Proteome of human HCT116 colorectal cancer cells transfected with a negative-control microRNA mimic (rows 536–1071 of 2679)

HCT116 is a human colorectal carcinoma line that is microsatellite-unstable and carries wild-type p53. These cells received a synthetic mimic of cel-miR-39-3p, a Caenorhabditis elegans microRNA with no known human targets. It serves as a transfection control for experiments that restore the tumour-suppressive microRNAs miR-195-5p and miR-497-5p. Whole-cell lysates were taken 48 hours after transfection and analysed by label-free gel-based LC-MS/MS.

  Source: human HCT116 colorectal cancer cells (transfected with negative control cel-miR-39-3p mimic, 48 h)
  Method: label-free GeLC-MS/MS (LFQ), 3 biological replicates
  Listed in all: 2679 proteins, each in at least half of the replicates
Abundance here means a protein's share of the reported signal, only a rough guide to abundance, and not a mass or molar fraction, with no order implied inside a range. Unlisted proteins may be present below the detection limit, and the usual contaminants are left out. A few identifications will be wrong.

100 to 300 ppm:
ABCF1; ABCF2; ABHD10; ACADM; ACADVL; ACAT2; ACIN1; ACO1; ACO2; ACTR1A; ACTR2; ADAR; ADSL; ADSS2/ADSS1; AFG3L2/ANK2.
AGPS; AIFM1; AK2; AKR1A1; ALDH1B1; ALDH7A1; ALDH9A1; ALDOC; ANP32B; ANP32E; ANXA11; ANXA3; ANXA4; ANXA7; AP2B1.
APMAP; APRT; ARF4; ARPC1B; ARPC2; ASNS; ATP1B3; ATP5F1C; ATP5PB; ATP5PD; ATP6V1A; ATP6V1B2/ATP6V1B1; ATXN10; ATXN2L; BAG2.
BAG3; BAG6; BAZ1B; BCAP31; BLMH; BLVRA; BMS1; BOP1; BRIX1; BTF3; BZW1; C1QBP; CA2; CALU; CAPN1.
CAPN2; CAPNS1; CAST; CAT; CCDC124; CCDC47; CDC42; CDC5L; CDV3; CHCHD3; CHERP; CIAPIN1; CKMT1A; CLPX; CLTA.
CMPK1; CNBP; CNDP2; CNN2; COPE; COPS4; COPS6; CORO1C/CORO6; COX5A; COX5B; CPNE1; CPSF3; CPSF6; CRABP2/CRABP1; CRYZ.
CSNK2B; CSTB; CSTF2; CTNNA1/CTNNA2; CTNNB1; CTNND1; CTPS1; CTSD; CTTN; CUL1; CUL4B; CYB5R3; CYC1; CYCS; CYFIP1.
CYRIB/CYRIA; DAZAP1; DCTN1; DCTN2; DCTPP1; DDX18; DDX19A/DDX19B/DDX25; DDX24; DDX27; DDX39A; DDX47; DEK; DFFA; DHX30; DIAPH1.
DIS3; DKC1; DLAT; DLD; DLST; DNAJB11; DNAJC7; DNAJC8; DNM1L; DNM2/DNM1/DNM3; DPP3; DRG1; DSG2; DSP; DSTN.
DUT; DYNC1I2; DYNC1LI1; DYNLL1; EBNA1BP2; ECHS1; ECPAS; EDC4; EDF1; EFHD2/EFHD1; EHD1; EIF1AX; EIF2A; EIF2S2; EIF3G.
EIF3K; EIF3M; EIF4A2; EIF4E; EIF5; EIF6; ELAC2; ELOB; EMD; EMG1; ENO2/ENO3; EPB41L2/EPB41L3; EPHA2/EPHA6/EPHB2/…; ERO1A/ERO1B; ERP29.
ERP44; ESD; ESYT1; ETF1; ETFA; EXOSC10; FAF2; FAM120A/FAM120A2P; FARSA; FAU; FDFT1; FDPS; FH; FKBP3; FKBP5.
FLII; FTH1; FTL; FTSJ3; FUBP3; FXR1; GDI1; GEMIN5; GFPT1/GFPT2; GLOD4; GLRX3; GLS; GNAI2; GNB1/GNB3; GNL3.
GNPDA1/GNPDA2; GPD2; GPS1; GRB2; GRHPR; GRSF1; GRWD1; GSS; GTF2F2; GTPBP4; H1-0; HADHB; HAT1; HCFC1/HCFC2; HDAC2.
HEATR1; HK1/HKDC1; HMGB3; HMGCS1/HMGCS2; HNRNPUL1; HNRNPUL2; HPRT1; HSD17B10; IARS2; IDE; IDH2; IDH3A; IGF2BP2; IGF2BP3; IMPA1.
IPO4; IPO7; ISYNA1; ITGB1; JPT1; JUP; KLC2; KTN1; LASP1; LETM1; LGALS3; LONP1; LRRC47; LYAR; MAGEA9/MAGEA4/MAGEA10/….
MAGOHB; MANF; MAP2K2; MAPK1; MARS1; MAT2B; MCMBP; ME1; METAP1; MPHOSPH10; MRTO4; MT-CO2; MTA2; MTAP; MTCH2.
MTDH; MTHFD1L; MTREX; MYBBP1A; MYG1; MYH10; MYL12A/MYL12B/MYL9; MYO1C; MYOF; NAA10/NAA11; NAA50; NANS; NAT10; NCAPD2/FKBP4; NDUFS1.
NES; NHERF1; NLRP2; NMT1/NMT2; NOB1; NOC2L; NPLOC4; NSUN2; NT5DC1; NUDT21; NUMA1; NUP133; NUP155; NUP205; NUP50.
NUP93; NUP98; OCIAD1; OSBP; OTUB1; PAFAH1B1; PAFAH1B2; PAFAH1B3; PAPSS1; PBK; PCMT1; PDCD11; PDHB; PDLIM1; PDS5A.
PES1; PFDN2; PGAM5; PGLS; PGM1; PGM2; PGRMC1; PITPNB; PMPCA; PMPCB; PNN; PNP; PNPT1; POLA1; POLR2B.
POP1; POR; POTEE/POTEF/POTEKP; PPAT; PPFIBP1/PPFIBP2; PPP2CA; PPP5C; PRDX4; PRDX5; PREP; PRKAR1A; PRMT5; PRPF3; PRPF4; PRPF40A.
PRPF6; PSIP1; PSMA2; PSMB2; PSMB3; PSMB4; PSMB6; PSMC3; PSMC6; PSMD14; PSMD4; PSMD5; PSMD8; PSME1; PSME2.
PSME3; PSPC1; PUM3; PYCR1; PYCR2; PYGB; RAB14; RAB2A; RAB5C; RAB6A/RAB6B/RAB6C; RAD23B; RAE1; RALY; RANGAP1; RAP1B/RAP1BL.
RAP1GDS1; RBM25; RBM28; RBM3; RBM39/RBM23; RBM4; RCN1; RDX; RNF213; RNH1; RNPEP; RNPS1; RO60; RPA1; RPA2.
RPL18A; RPL22; RPL22L1; RPL28; RPL34; RPL35A; RPL39P5/RPL39; RPL7L1; RPS15; RPS21; RPS23; RPS24; RPS26P11/RPS26; RPS28; RPS29.
RRBP1; RRM1; RRM2; RRP12; RRP1B; RRP9; S100A10; S100A6; SAE1; SAMHD1; SAR1A; SARNP; SARS1; SART1; SART3.
SCFD1; SCRN1; SDHA; SEC23A; SEC23IP; SEPTIN11; SEPTIN2; SEPTIN7/SEPTIN14; SERPINB1; SERPINB6; SF1; SFN; SFXN1; SGTA; SKP1.
SLC16A1; SLC25A11; SLC25A6; SLC29A1; SLIRP; SMARCC1; SMC1A; SMC2; SMC3; SMC4; SMU1; SNRNP40; SNRPA; SNRPA1; SNRPD1.
SNRPD3; SNU13; SNW1; SNX3; SPTLC1; SQSTM1; SRI; SRM; SRP14; SRP68; SRP72; SRPRB; SRRT; SRSF10/SRSF12; SRSF2.
SRSF9; STAU1; STMN1; STOML2; SUB1; SUGT1; SUMO2/SUMO4; SUPT5H; SUPT6H; TAF15; TAGLN2/TAGLN3; TARDBP; TBL3; TBRG4; TCEA1/TCEA2.
TCERG1/TCERG1L; TCOF1; TECR; TES; TFG; TIAL1; TJP1; TMED10; TMED9; TMOD3/TMOD1; TMX1; TOMM34; TOMM40; TOMM70; TOP2A.
TPD52; TPD52L2; TPM2; TPP2; TRA2B; TRIM25; TRMT10C; TSN; TTLL12; TTN; TUBA1A/TUBA3E; TUBB2B; TUBB4A; TWF1; TXNL1.
TXNRD1; U2AF1/U2AF1L4; U2AF2; UBA6; UBAP2L; UBE2I; UBE2K; UBE2L3; UBE2M; UBE2O; UBE2V2; UBQLN1; UBR4; UBTF; UFD1.
UGGT1; UHRF1; UMPS; UNC45A; UQCRFS1/UQCRFS1P1; USO1; USP10; USP14; USP7; UTP14A/UTP14C; UTP18; VAPA; VASP; VAT1; VCL.
VDAC3; VPS35; VRK1; WDR43; XPNPEP1; XPO5; YBX3; ZC3H15; ZNF207; ZYX.

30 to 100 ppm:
WDR12.